# Glycine max C6T3K4 – CBS domain-containing protein

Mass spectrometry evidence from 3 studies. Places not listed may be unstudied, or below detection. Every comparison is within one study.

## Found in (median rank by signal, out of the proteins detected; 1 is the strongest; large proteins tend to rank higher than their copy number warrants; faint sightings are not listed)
• root	rank 760 of 5500 (1 study)
• seed	rank 680 of 3500 (1 study)
• radicle	rank 720 of 3100 (1 study)